**Protein sel-1 homolog 3 (SEL1L3), Homo sapiens**

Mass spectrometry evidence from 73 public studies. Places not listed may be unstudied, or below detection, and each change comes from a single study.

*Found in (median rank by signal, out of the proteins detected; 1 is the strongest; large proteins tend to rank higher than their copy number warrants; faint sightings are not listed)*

SU.86.86 cells; rank 2000 of 7900 (1 study)
NUGC-4 cells; rank 1300 of 2300 (1 study)
H4 cells; rank 2200 of 5100 (1 study)
proximal tubular epithelial cells; rank 3000 of 6400 (1 study)
TT cells; rank 3400 of 8100 (1 study)
SW1463 cells; rank 3500 of 8600 (1 study)
bile duct; rank 2700 of 4600 (1 study)
LS1034 cells; rank 3500 of 7900 (1 study)
low-grade serous ovarian cancer cells; rank 2300 of 3400 (1 study)
Ramos cells; rank 3300 of 6800 (1 study)
KM12L4a cells; rank 3200 of 5600 (1 study)
Hs 578T cells; rank 3300 of 5800 (1 study)
iPSC-derived astrocytes (Homo sapiens with JC polyomavirus); rank 3800 of 7600 (1 study)
pancreatic islets; rank 3000 of 4700 (1 study)
LS180 cells; rank 4600 of 11000 (1 study)
A375 cells; rank 4200 of 9000 (1 study)
endothelial colony forming cells; rank 4200 of 8300 (1 study)
blood outgrowth endothelial cells; rank 4300 of 8300 (1 study)
colorectal cancer organoids; rank 3700 of 6200 (1 study)
enteroids; rank 3800 of 6300 (1 study)
Calu-3 cells; rank 4200 of 7400 (2 studies, 3500 to 4900)
HT-29 cells; rank 4400 of 8300 (2 studies, 3000 to 5900)
LNCaP cells; rank 3500 of 5100 (2 studies, 2700 to 4400)
intestinal epithelial cell monolayers; rank 3600 of 5500 (1 study)
Calu-3 cells (Homo sapiens with Severe acute respiratory syndrome coronavirus 2); rank 4300 of 7400 (3 studies, 3700 to 5000)
SaOS-2 cells; rank 4100 of 7000 (1 study)
KM12 cells; rank 4100 of 6700 (1 study)
lung; rank 4700 of 8800 (1 study)
liver endothelial cells; rank 4700 of 8400 (1 study)
dermal microvascular endothelial cells; rank 4200 of 6500 (1 study)
umbilical vein endothelial cells; rank 4200 of 6500 (1 study)
cervical squamous cell carcinoma cells; rank 4200 of 6300 (1 study)
GP2d cells; rank 4200 of 6200 (1 study)
Ishikawa cells; rank 4400 of 6800 (1 study)
HCT116 cells; rank 4900 of 8300 (5 studies, 4600 to 6200)
A549 cells (Homo sapiens with Influenza A virus); rank 5000 of 8600 (1 study)
aortic endothelial cells; rank 5100 of 8600 (1 study)
cardiac endothelial cells; rank 5000 of 8400 (1 study)
hepatic stellate cells; rank 4400 of 6400 (1 study)
kidney endothelial cells; rank 5200 of 8500 (1 study)
IMR-90 cells; rank 4900 of 7500 (1 study)
D283 Med cells; rank 5500 of 9600 (1 study)
colorectal tumor; rank 5100 of 8000 (2 studies, 4100 to 6000)
HFFF2 cells (Homo sapiens with Human betaherpesvirus 5); rank 4700 of 6800 (1 study)
kidney tubular epithelial cells; rank 5700 of 9200 (1 study)
lung endothelial cells; rank 5400 of 8500 (1 study)
colon organoids; rank 5200 of 7500 (1 study)
brain endothelial cells; rank 5700 of 8500 (1 study)
Huh7 cells; rank 6400 of 9800 (3 studies, 4600 to 6900)
HUVEC; rank 5900 of 8500 (1 study)
HEK293 cells; rank 7100 of 11000 (1 study)
1321N1 cells; rank 7300 of 11000 (1 study)
Merkel cell carcinoma xenograft tumor (Homo sapiens with Mus musculus); rank 7400 of 11000 (1 study)

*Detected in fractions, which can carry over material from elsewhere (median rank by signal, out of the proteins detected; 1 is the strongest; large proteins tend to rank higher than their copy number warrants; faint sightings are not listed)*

retinal pigment epithelium, mitochondria-enriched fraction; rank 520 of 4100 (1 study)
Huh7 cells, cytoplasm; rank 1400 of 5700 (1 study)

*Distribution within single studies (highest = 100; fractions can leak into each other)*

HCC38 cells 100, BT-20 cells 88, HCC1143 cells 66, MDA-MB-157 cells 65, down to HCC1419 cells 36
TALL-104 cells 100, MN-60 cells 69, CCRF-SB cells 63, MOLT-16 cells 39, down to Kasumi-9 cells 8
SU.86.86 cells 100, TT cells 41, KYSE-270 cells 1, COR-L24 cells 1

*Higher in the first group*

extracellular vesicles isolated from the interstitium of human colon tissue | colon tumour vs non-tumour mucosa | 2-fold (n=10)
cultured human cells (FamB set) | Torin plus ATR inhibitor vs Torin alone | 1.7-fold (n=4)
microdissected parenchymal regions of pancreas from pancreatic ductal adenocarcinoma patients | neoplastic parenchyma vs histologically healthy acinar parenchyma | 3.3-fold (n=9)
human HT-1080 fibrosarcoma cells | RSL3 vs vehicle (DMSO) | 1.7-fold (n=3)
proliferative early-passage human IMR90 lung fibroblasts | Inflachromene (5 days) vs untreated | 1.5-fold (n=3)
human LNCaP prostate cancer cells vs human RWPE-1 benign prostate epithelial cells | LNCaP prostate cancer cells vs benign RWPE-1 cells, both in MEM | 3.4-fold (n=3)
human PaTu-8902 pancreatic cancer cells | 5 uM brequinar (24 h) vs DMSO | 1.5-fold (n=3)
human PC-3 prostate cancer cells | β-boswellic acid (50 µM, 48 h) vs untreated | 1.5-fold (n=3)
human SH-SY5Y neuroblastoma cells | differentiation for 10 days vs undifferentiated, wild type | quantified only in WT differentiated 10 (n=3)
human U2OS cells | EL133 vs DMSO | 1.7-fold (n=4)

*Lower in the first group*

human 22Rv1 prostate cancer cells vs human RWPE-1 benign prostate epithelial cells | 22Rv1 prostate cancer cells vs benign RWPE-1 cells, both in MEM | quantified only in RWPE-1 MEM (n=3)
human Calu-3 cells | SARS-CoV-2 infection (24 h) vs mock | 1.7-fold (n=3)
differentiated epithelial cells of human colon organoids grown in vitro vs stem cells of human colon organoids grown in vitro | differentiated cells vs stem cells | 1.5-fold (n=3)
human HCT-116 colon cancer cells | CB039 (24 h) vs DMSO | 1.5-fold (n=4)
human HCT116 cells | indisulam (24 h) vs DMSO | 1.6-fold (n=6)
human HEK293 wild-type cells | hypoxia (1% O2, 1 week) vs normoxia (21% O2) | 2.1-fold (n=3)
NP-40-insoluble fraction of human IMR90 lung fibroblasts | replicative senescent vs proliferative | 1.7-fold (n=4)
NP-40-insoluble fraction of human IMR90 lung fibroblasts | replicative senescent vs proliferative, both ATP-supplemented | 3.3-fold (n=4)
NP-40-soluble fraction of human IMR90 lung fibroblasts | replicative senescent vs proliferative, both ATP-supplemented | quantified only in Proliferative ATP (n=4)
total lysate of human IMR90 lung fibroblasts | replicative senescent vs proliferative | 1.7-fold (n=4)
human IMR90 lung fibroblasts | replicative senescent vs proliferative cells | 1.7-fold (n=4)
human IMR90 lung fibroblasts | replicative senescence vs proliferative cells | 2.6-fold (n=4)
human IMR90 lung fibroblasts | replicative senescence vs proliferative | 2.3-fold (n=4)
human IMR90 lung fibroblasts | replicative senescence vs proliferative, both treated with 8 uM Bortezomib for 4 h | 2.6-fold (n=4)
H9 human embryonic stem cells differentiating into induced neurons by NGN2 induction | day 1 vs day 0 of neuronal differentiation | 1.4-fold (n=2)
H9 human embryonic stem cells differentiating into induced neurons by NGN2 induction | day 2 vs day 0 of neuronal differentiation | 2-fold (n=2)
H9 human embryonic stem cells differentiating into induced neurons by NGN2 induction | day 4 vs day 0 of neuronal differentiation | 6-fold (n=2)
H9 human embryonic stem cells differentiating into induced neurons by NGN2 induction | day 6 vs day 0 of neuronal differentiation | 12-fold (n=2); this study has 3 more such comparisons
human induced pluripotent stem cells differentiated into keratinocytes in culture | day 17 of differentiation vs day 0 | quantified only in Day 0 (n=5)
human jejunal enteroids derived from adult stem cells | apical-out suspension culture vs Matrigel culture, both in differentiation medium for 6 days | 4.5-fold (n=4)
human LNCaP cells | compound T (48 h) vs DMSO | 1.7-fold (n=3)
early-stage non-small cell lung cancer tumours | squamous cell carcinoma vs adenocarcinoma | 1.4-fold (n=32)
early-stage non-small cell lung cancer tumours | large cell neuroendocrine carcinoma vs adenocarcinoma | 1.4-fold (n=10)
human NCI-H660 cells | compound T (48 h) vs DMSO | quantified only in H660 DMSO (n=3)
human PaTu-8902 pancreatic cancer cells | 5 uM brequinar (7 days) vs DMSO | 1.5-fold (n=3)
in vitro differentiated human SGBS adipocytes | rosiglitazone vs DMSO (4 days) | 3-fold (n=4)
in vitro differentiated human SGBS adipocytes | 10 µM TBBPS vs DMSO (4 days) | 2.4-fold (n=4)
in vitro differentiated human SGBS adipocytes | 10 µM TBBPA vs DMSO (8 days) | 1.9-fold (n=4)
in vitro differentiated human SGBS adipocytes | 10 µM TBBPS vs DMSO (8 days) | 1.9-fold (n=4)
human SUM159 breast cancer cells | MZ1-resistant vs parental | quantified only in parental (n=4)
human SW1222 colorectal cancer cells | hypoxia vs normoxia, both at pH 6.4 | 1.7-fold (n=3)
human SW1222 colorectal cancer cells | acidic pH 6.4 vs pH 7.4, both in hypoxia | 2.3-fold (n=3)

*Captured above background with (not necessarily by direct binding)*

anti-HA pull-downs from human A549 cells constitutively expressing HA-tagged proteins | HA-calnexin pull-down vs HA tag alone, mock-infected | quantified only in CNX mock (n=4)